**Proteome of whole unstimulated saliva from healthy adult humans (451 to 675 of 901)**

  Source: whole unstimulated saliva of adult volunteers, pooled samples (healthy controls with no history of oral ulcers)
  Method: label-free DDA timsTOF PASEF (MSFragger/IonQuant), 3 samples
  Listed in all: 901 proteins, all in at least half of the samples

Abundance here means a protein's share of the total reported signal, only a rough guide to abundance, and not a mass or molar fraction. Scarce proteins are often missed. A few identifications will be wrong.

| rank | gene | accession | name | share (ppm) | detected in |
| --- | --- | --- | --- | --- | --- |
| 451 | PCBP1 | Q15365 | Poly(rC)-binding protein 1 | 120 | 3/3 |
| 452 | PRDX4 | Q13162 | Peroxiredoxin-4 | 120 | 3/3 |
| 453 | MTPN | P58546 | Myotrophin | 120 | 3/3 |
| 454 | MELTF | P08582 | Melanotransferrin | 120 | 3/3 |
| 455 | CDC42 | P60953 | Cell division control protein 42 homolog | 120 | 3/3 |
| 456 | IGHV3-64D | A0A0J9YX35 | Immunoglobulin heavy variable 3-64D | 120 | 3/3 |
| 457 | SPINK7 | P58062 | Serine protease inhibitor Kazal-type 7 | 120 | 3/3 |
| 458 | CFI | P05156 | Complement factor I | 120 | 3/3 |
| 459 | UBE2V2 | Q15819 | Ubiquitin-conjugating enzyme E2 variant 2 | 120 | 3/3 |
| 460 | PLIN3 | O60664 | Perilipin-3 | 120 | 3/3 |
| 461 | BLVRB | P30043 | Flavin reductase (NADPH) | 120 | 3/3 |
| 462 | IGHV3-38 | A0A0C4DH36 | Probable non-functional immunoglobulin heavy variable 3-38 | 110 | 3/3 |
| 463 | PGLS | O95336 | 6-phosphogluconolactonase | 110 | 3/3 |
| 464 | GLOD4 | Q9HC38 | Glyoxalase domain-containing protein 4 | 110 | 3/3 |
| 465 | HMGB1 | P09429 | High mobility group protein B1 | 110 | 3/3 |
| 466 | NME1 | P15531 | Nucleoside diphosphate kinase A | 110 | 3/3 |
| 467 | TMOD3 | Q9NYL9 | Tropomodulin-3 | 110 | 3/3 |
| 468 | GOLM1 | Q8NBJ4 | Golgi membrane protein 1 | 110 | 3/3 |
| 469 | KLK12 | Q9UKR0 | Kallikrein-12 | 110 | 3/3 |
| 470 | H1-5 | P16401 | Histone H1.5 | 110 | 3/3 |
| 471 | HMGB2 | P26583 | High mobility group protein B2 | 110 | 3/3 |
| 472 | IGKV2-40 | A0A087WW87 | Immunoglobulin kappa variable 2-40 | 110 | 3/3 |
| 473 | BTD | P43251 | Biotinidase | 110 | 3/3 |
| 474 | VCP | P55072 | Transitional endoplasmic reticulum ATPase | 110 | 3/3 |
| 475 | PSME1 | Q06323 | Proteasome activator complex subunit 1 | 110 | 3/3 |
| 476 | MANF | P55145 | Mesencephalic astrocyte-derived neurotrophic factor | 110 | 3/3 |
| 477 | PSME2 | Q9UL46 | Proteasome activator complex subunit 2 | 110 | 3/3 |
| 478 | UGP2 | Q16851 | UTP--glucose-1-phosphate uridylyltransferase | 110 | 3/3 |
| 479 | GGCT | O75223 | Gamma-glutamylcyclotransferase | 110 | 3/3 |
| 480 | IGHV3-35 | A0A0C4DH35 | Probable non-functional immunoglobulin heavy variable 3-35 | 110 | 3/3 |
| 481 | PSMA3 | P25788 | Proteasome subunit alpha type-3 | 110 | 3/3 |
| 482 | PLG | P00747 | Plasminogen | 110 | 3/3 |
| 483 | MGP | P08493 | Matrix Gla protein | 110 | 3/3 |
| 484 | CD9 | P21926 | CD9 antigen | 110 | 3/3 |
| 485 | CPPED1 | Q9BRF8 | Serine/threonine-protein phosphatase CPPED1 | 110 | 3/3 |
| 486 | CEACAM5 | P06731 | Cell adhesion molecule CEACAM5 | 110 | 3/3 |
| 487 | IGHV6-1 | A0A0B4J1U7 | Immunoglobulin heavy variable 6-1 | 110 | 3/3 |
| 488 | BPI | P17213 | Bactericidal permeability-increasing protein | 110 | 3/3 |
| 489 | SDCBP | O00560 | Syntenin-1 | 100 | 3/3 |
| 490 | COL6A1 | P12109 | Collagen alpha-1(VI) chain | 100 | 3/3 |
| 491 | CNN2 | Q99439 | Calponin-2 | 100 | 3/3 |
| 492 | CYRIB | Q9NUQ9 | CYFIP-related Rac1 interactor B | 100 | 3/3 |
| 493 | ADK | P55263 | Adenosine kinase | 100 | 3/3 |
| 494 | ARPC2 | O15144 | Actin-related protein 2/3 complex subunit 2 | 100 | 3/3 |
| 495 | IQGAP1 | P46940 | Ras GTPase-activating-like protein IQGAP1 | 100 | 3/3 |
| 496 | ASAH1 | Q13510 | Acid ceramidase | 100 | 3/3 |
| 497 | PROM1 | O43490 | Prominin-1 | 100 | 3/3 |
| 498 | NDRG1 | Q92597 | Protein NDRG1 | 100 | 3/3 |
| 499 | CFH | P08603 | Complement factor H | 100 | 3/3 |
| 500 | RPSA | P08865 | Small ribosomal subunit protein uS2 | 100 | 3/3 |
| 501 | HINT1 | P49773 | Adenosine 5'-monophosphoramidase HINT1 | 100 | 3/3 |
| 502 | NCCRP1 | Q6ZVX7 | F-box only protein 50 | 100 | 3/3 |
| 503 | COTL1 | Q14019 | Coactosin-like protein | 99 | 3/3 |
| 504 | ACP3 | P15309 | Prostatic acid phosphatase | 99 | 3/3 |
| 505 | ADSS2 | P30520 | Adenylosuccinate synthetase isozyme 2 | 98 | 3/3 |
| 506 | ITGB2 | P05107 | Integrin beta-2 | 98 | 3/3 |
| 507 | HDGF | P51858 | Hepatoma-derived growth factor | 97 | 3/3 |
| 508 | GSTO1 | P78417 | Glutathione S-transferase omega-1 | 97 | 3/3 |
| 509 | TFF1 | P04155 | Trefoil factor 1 | 97 | 3/3 |
| 510 | CSTA | P01040 | Cystatin-A | 96 | 3/3 |
| 511 | SDF4 | Q9BRK5 | 45 kDa calcium-binding protein | 96 | 3/3 |
| 512 | HSPE1 | P61604 | 10 kDa heat shock protein, mitochondrial | 96 | 3/3 |
| 513 | TMPRSS11B | Q86T26 | Transmembrane protease serine 11B | 95 | 3/3 |
| 514 | DSTN | P60981 | Destrin | 95 | 3/3 |
| 515 | PDXK | O00764 | Pyridoxal kinase | 95 | 3/3 |
| 516 | PDIA6 | Q15084 | Protein disulfide-isomerase A6 | 94 | 3/3 |
| 517 | HPR | P00739 | Haptoglobin-related protein | 94 | 3/3 |
| 518 | IGHV1-45 | A0A0A0MS14 | Immunoglobulin heavy variable 1-45 | 93 | 3/3 |
| 519 | SERPING1 | P05155 | Plasma protease C1 inhibitor | 93 | 3/3 |
| 520 | IGLC7 | A0M8Q6 | Immunoglobulin lambda constant 7 | 93 | 3/3 |
| 521 | EEF2 | P13639 | Elongation factor 2 | 93 | 3/3 |
| 522 | SCP2 | P22307 | Sterol carrier protein 2 | 93 | 3/3 |
| 523 | FLNA | P21333 | Filamin-A | 93 | 3/3 |
| 524 | SPINT1 | O43278 | Kunitz-type protease inhibitor 1 | 92 | 3/3 |
| 525 | IGHV3-53 | P01767 | Immunoglobulin heavy variable 3-53 | 92 | 3/3 |
| 526 | PYCARD | Q9ULZ3 | Apoptosis-associated speck-like protein containing a CARD | 92 | 3/3 |
| 527 | GM2A | P17900 | Ganglioside GM2 activator | 92 | 3/3 |
| 528 | SAA1 | P0DJI8 | Serum amyloid A-1 protein | 91 | 3/3 |
| 529 | GOT2 | P00505 | Aspartate aminotransferase, mitochondrial | 91 | 3/3 |
| 530 | EEF1D | P29692 | Elongation factor 1-delta | 91 | 3/3 |
| 531 | GSS | P48637 | Glutathione synthetase | 91 | 3/3 |
| 532 | DPP7 | Q9UHL4 | Dipeptidyl peptidase 2 | 90 | 3/3 |
| 533 | C4BPA | P04003 | C4b-binding protein alpha chain | 90 | 3/3 |
| 534 | CTSS | P25774 | Cathepsin S | 90 | 3/3 |
| 535 | GSR | P00390 | Glutathione reductase, mitochondrial | 90 | 3/3 |
| 536 | GPX3 | P22352 | Glutathione peroxidase 3 | 89 | 3/3 |
| 537 | CXCL5 | P42830 | C-X-C motif chemokine 5 | 89 | 3/3 |
| 538 | HSPD1 | P10809 | 60 kDa heat shock protein, mitochondrial | 89 | 3/3 |
| 539 | RPLP1 | P05386 | Large ribosomal subunit protein P1 | 89 | 3/3 |
| 540 | VASP | P50552 | Vasodilator-stimulated phosphoprotein | 88 | 3/3 |
| 541 | IGLV2-23 | P01705 | Immunoglobulin lambda variable 2-23 | 87 | 3/3 |
| 542 | EIF6 | P56537 | Eukaryotic translation initiation factor 6 | 87 | 3/3 |
| 543 | KLK7 | P49862 | Kallikrein-7 | 87 | 3/3 |
| 544 | TIMP2 | P16035 | Metalloproteinase inhibitor 2 | 87 | 3/3 |
| 545 | CKMT1A | P12532 | Creatine kinase U-type, mitochondrial | 86 | 3/3 |
| 546 | MAN1A1 | P33908 | Mannosyl-oligosaccharide 1,2-alpha-mannosidase IA | 86 | 3/3 |
| 547 | THBS1 | P07996 | Thrombospondin-1 | 86 | 3/3 |
| 548 | C9 | P02748 | Complement component C9 | 86 | 3/3 |
| 549 | ANXA11 | P50995 | Annexin A11 | 85 | 3/3 |
| 550 | TXNL1 | O43396 | Thioredoxin-like protein 1 | 85 | 2/3 |
| 551 | C1RL | Q9NZP8 | Complement C1r subcomponent-like protein | 85 | 3/3 |
| 552 | FN1 | P02751 | Fibronectin | 85 | 3/3 |
| 553 | YWHAH | Q04917 | 14-3-3 protein eta | 85 | 3/3 |
| 554 | MYDGF | Q969H8 | Myeloid-derived growth factor | 84 | 3/3 |
| 555 | DSC3 | Q14574 | Desmocollin-3 | 84 | 3/3 |
| 556 | CYBB | P04839 | NADPH oxidase 2 | 84 | 3/3 |
| 557 | HSP90AB1 | P08238 | Heat shock protein HSP 90-beta | 83 | 3/3 |
| 558 | CTBS | Q01459 | Di-N-acetylchitobiase | 83 | 3/3 |
| 559 | BLVRA | P53004 | Biliverdin reductase A | 83 | 3/3 |
| 560 | NAPRT | Q6XQN6 | Nicotinate phosphoribosyltransferase | 83 | 3/3 |
| 561 | SH3BGRL | O75368 | Adapter SH3BGRL | 83 | 3/3 |
| 562 | IL36RN | Q9UBH0 | Interleukin-36 receptor antagonist protein | 82 | 3/3 |
| 563 | ALDH1A1 | P00352 | Aldehyde dehydrogenase 1A1 | 82 | 3/3 |
| 564 | EEF1G | P26641 | Elongation factor 1-gamma | 82 | 3/3 |
| 565 | GNS | P15586 | N-acetylglucosamine-6-sulfatase | 81 | 3/3 |
| 566 | RPS12 | P25398 | Small ribosomal subunit protein eS12 | 81 | 3/3 |
| 567 | ATP6V1A | P38606 | V-type proton ATPase catalytic subunit A | 81 | 3/3 |
| 568 | PSMA4 | P25789 | Proteasome subunit alpha type-4 | 81 | 3/3 |
| 569 | ABHD14B | Q96IU4 | Putative protein-lysine deacylase ABHD14B | 80 | 3/3 |
| 570 | IGHD | P01880 | Immunoglobulin heavy constant delta | 80 | 3/3 |
| 571 | EML2 | O95834 | Echinoderm microtubule-associated protein-like 2 | 80 | 3/3 |
| 572 | EFHD2 | Q96C19 | EF-hand domain-containing protein D2 | 80 | 3/3 |
| 573 | F11R | Q9Y624 | Junctional adhesion molecule A | 80 | 3/3 |
| 574 | PSMB1 | P20618 | Proteasome subunit beta type-1 | 80 | 3/3 |
| 575 | WARS1 | P23381 | Tryptophan--tRNA ligase, cytoplasmic | 80 | 3/3 |
| 576 | PDCD6IP | Q8WUM4 | Programmed cell death 6-interacting protein | 79 | 3/3 |
| 577 | CS | O75390 | Citrate synthase, mitochondrial | 78 | 3/3 |
| 578 | APOA4 | P06727 | Apolipoprotein A-IV | 78 | 3/3 |
| 579 | BASP1 | P80723 | Brain acid soluble protein 1 | 78 | 3/3 |
| 580 | RAB1C | Q92928 | Putative Ras-related protein Rab-1C | 77 | 3/3 |
| 581 | IGHV1-2 | P23083 | Immunoglobulin heavy variable 1-2 | 77 | 3/3 |
| 582 | FAM3C | Q92520 | Protein FAM3C | 77 | 3/3 |
| 583 | CASP14 | P31944 | Caspase-14 | 77 | 3/3 |
| 584 | MUC16 | Q8WXI7 | Mucin-16 | 77 | 3/3 |
| 585 | CAPZA2 | P47755 | F-actin-capping protein subunit alpha-2 | 76 | 3/3 |
| 586 | LYPLA1 | O75608 | Acyl-protein thioesterase 1 | 76 | 3/3 |
| 587 | ANXA5 | P08758 | Annexin A5 | 76 | 3/3 |
| 588 | FSTL1 | Q12841 | Follistatin-related protein 1 | 76 | 3/3 |
| 589 | IL36G | Q9NZH8 | Interleukin-36 gamma | 75 | 3/3 |
| 590 | RAP1B | P61224 | Ras-related protein Rap-1b | 75 | 3/3 |
| 591 | PPA1 | Q15181 | Inorganic pyrophosphatase | 75 | 3/3 |
| 592 | TACSTD2 | P09758 | Tumor-associated calcium signal transducer 2 | 74 | 3/3 |
| 593 | CLC | Q05315 | Galectin-10 | 74 | 3/3 |
| 594 | NAGLU | P54802 | Alpha-N-acetylglucosaminidase | 74 | 3/3 |
| 595 | SUMO2 | P61956 | Small ubiquitin-related modifier 2 | 74 | 2/3 |
| 596 | DNAJC3 | Q13217 | DnaJ homolog subfamily C member 3 | 74 | 3/3 |
| 597 | GBP6 | Q6ZN66 | Guanylate-binding protein 6 | 74 | 3/3 |
| 598 | PA2G4 | Q9UQ80 | Proliferation-associated protein 2G4 | 73 | 3/3 |
| 599 | CYCS | P99999 | Cytochrome c | 73 | 3/3 |
| 600 | NECTIN4 | Q96NY8 | Nectin-4 | 73 | 3/3 |
| 601 | SIAE | Q9HAT2 | Sialate O-acetylesterase | 73 | 3/3 |
| 602 | RNPEP | Q9H4A4 | Aminopeptidase B | 73 | 3/3 |
| 603 | S100A14 | Q9HCY8 | Protein S100-A14 | 73 | 3/3 |
| 604 | IGHV3-48 | P01763 | Immunoglobulin heavy variable 3-48 | 73 | 3/3 |
| 605 | EGF | P01133 | Pro-epidermal growth factor | 72 | 3/3 |
| 606 | PGM1 | P36871 | Phosphoglucomutase-1 | 72 | 3/3 |
| 607 | NIT2 | Q9NQR4 | Omega-amidase NIT2 | 72 | 3/3 |
| 608 | IGLV3-9 | A0A075B6K5 | Immunoglobulin lambda variable 3-9 | 72 | 3/3 |
| 609 | KLK8 | O60259 | Kallikrein-8 | 72 | 3/3 |
| 610 | C1QTNF3 | Q9BXJ4 | Complement C1q tumor necrosis factor-related protein 3 | 72 | 3/3 |
| 611 | TLN1 | Q9Y490 | Talin-1 | 72 | 3/3 |
| 612 | ARSA | P15289 | Arylsulfatase A | 72 | 3/3 |
| 613 | AHNAK | Q09666 | Neuroblast differentiation-associated protein AHNAK | 70 | 3/3 |
| 614 | SCGB1D1 | O95968 | Secretoglobin family 1D member 1 | 70 | 3/3 |
| 615 | ME1 | P48163 | NADP-dependent malic enzyme | 69 | 3/3 |
| 616 | LUM | P51884 | Lumican | 69 | 3/3 |
| 617 | CHIT1 | Q13231 | Chitotriosidase-1 | 69 | 3/3 |
| 618 | DSP | P15924 | Desmoplakin | 69 | 3/3 |
| 619 | AK2 | P54819 | Adenylate kinase 2, mitochondrial | 69 | 3/3 |
| 620 | HBD | P02042 | Hemoglobin subunit delta | 69 | 3/3 |
| 621 | ACAT2 | Q9BWD1 | Acetyl-CoA acetyltransferase, cytosolic | 69 | 3/3 |
| 622 | CD55 | P08174 | Complement decay-accelerating factor | 68 | 3/3 |
| 623 | GLG1 | Q92896 | Golgi apparatus protein 1 | 68 | 3/3 |
| 624 | GDI1 | P31150 | Rab GDP dissociation inhibitor alpha | 68 | 3/3 |
| 625 | ERH | P84090 | Enhancer of rudimentary homolog | 68 | 3/3 |
| 626 | CPD | O75976 | Carboxypeptidase D | 68 | 3/3 |
| 627 | IGHV2-5 | P01817 | Immunoglobulin heavy variable 2-5 | 68 | 3/3 |
| 628 | MNDA | P41218 | Myeloid cell nuclear differentiation antigen | 67 | 3/3 |
| 629 | HSP90B1 | P14625 | Endoplasmin | 66 | 3/3 |
| 630 | FLG | P20930 | Filaggrin | 66 | 3/3 |
| 631 | ACTBL2 | Q562R1 | Beta-actin-like protein 2 | 66 | 2/3 |
| 632 | CAPNS1 | P04632 | Calpain small subunit 1 | 66 | 3/3 |
| 633 | DNASE2 | O00115 | Deoxyribonuclease-2-alpha | 66 | 3/3 |
| 634 | TXNDC5 | Q8NBS9 | Thioredoxin domain-containing protein 5 | 66 | 3/3 |
| 635 | IMPA1 | P29218 | Inositol monophosphatase 1 | 66 | 3/3 |
| 636 | HRG | P04196 | Histidine-rich glycoprotein | 65 | 3/3 |
| 637 | B4GALT1 | P15291 | Beta-1,4-galactosyltransferase 1 | 65 | 3/3 |
| 638 | PCMT1 | P22061 | Protein-L-isoaspartate(D-aspartate) O-methyltransferase | 65 | 3/3 |
| 639 | GYG1 | P46976 | Glycogenin-1 | 65 | 3/3 |
| 640 | HNRNPD | Q14103 | Heterogeneous nuclear ribonucleoprotein D0 | 64 | 3/3 |
| 641 | APRT | P07741 | Adenine phosphoribosyltransferase | 64 | 3/3 |
| 642 | CMPK1 | P30085 | UMP-CMP kinase | 64 | 3/3 |
| 643 | HEBP2 | Q9Y5Z4 | Heme-binding protein 2 | 64 | 3/3 |
| 644 | CST6 | Q15828 | Cystatin-M | 64 | 3/3 |
| 645 | EIF5A | P63241 | Eukaryotic translation initiation factor 5A-1 | 64 | 3/3 |
| 646 | SERPINB10 | P48595 | Serpin B10 | 64 | 3/3 |
| 647 | ARPC1A | Q92747 | Actin-related protein 2/3 complex subunit 1A | 63 | 3/3 |
| 648 | HEXA | P06865 | Beta-hexosaminidase subunit alpha | 63 | 3/3 |
| 649 | SERPINB6 | P35237 | Serpin B6 | 63 | 3/3 |
| 650 | PGLYRP2 | Q96PD5 | N-acetylmuramoyl-L-alanine amidase | 63 | 3/3 |
| 651 | CPQ | Q9Y646 | Carboxypeptidase Q | 63 | 3/3 |
| 652 | SOD3 | P08294 | Extracellular superoxide dismutase [Cu-Zn] | 62 | 3/3 |
| 653 | SERPINF1 | P36955 | Pigment epithelium-derived factor | 62 | 3/3 |
| 654 | CTSA | P10619 | Lysosomal protective protein | 61 | 3/3 |
| 655 | DSC1 | Q08554 | Desmocollin-1 | 61 | 3/3 |
| 656 | PTMA | P06454 | Prothymosin alpha | 61 | 2/3 |
| 657 | GNB1 | P62873 | Guanine nucleotide-binding protein G(I)/G(S)/G(T) subunit beta-1 | 61 | 3/3 |
| 658 | GRHPR | Q9UBQ7 | Glyoxylate reductase/hydroxypyruvate reductase | 61 | 3/3 |
| 659 | LYPD5 | Q6UWN5 | Ly6/PLAUR domain-containing protein 5 | 61 | 3/3 |
| 660 | ESD | P10768 | S-formylglutathione hydrolase | 61 | 3/3 |
| 661 | PPL | O60437 | Periplakin | 61 | 3/3 |
| 662 | NANS | Q9NR45 | N-acetylneuraminate-9-phosphate synthase | 60 | 3/3 |
| 663 | BST1 | Q10588 | ADP-ribosyl cyclase/cyclic ADP-ribose hydrolase 2 | 60 | 3/3 |
| 664 | HK3 | P52790 | Hexokinase-3 | 59 | 3/3 |
| 665 | CNDP2 | Q96KP4 | Cytosolic non-specific dipeptidase | 59 | 3/3 |
| 666 | JUP | P14923 | Junction plakoglobin | 59 | 3/3 |
| 667 | CAST | P20810 | Calpastatin | 59 | 3/3 |
| 668 | APEH | P13798 | Acylamino-acid-releasing enzyme | 59 | 3/3 |
| 669 | FUT6 | P51993 | 4-galactosyl-N-acetylglucosaminide 3-alpha-L-fucosyltransferase FUT6 | 59 | 3/3 |
| 670 | ANXA8L1 | Q5VT79 | Annexin A8-like protein 1 | 59 | 3/3 |
| 671 | COL6A2 | P12110 | Collagen alpha-2(VI) chain | 59 | 3/3 |
| 672 | LAMP1 | P11279 | Lysosome-associated membrane glycoprotein 1 | 59 | 3/3 |
| 673 | ERAP1 | Q9NZ08 | Endoplasmic reticulum aminopeptidase 1 | 59 | 2/3 |
| 674 | PLOD1 | Q02809 | Procollagen-lysine,2-oxoglutarate 5-dioxygenase 1 | 58 | 3/3 |
| 675 | C1R | P00736 | Complement C1r subcomponent | 58 | 3/3 |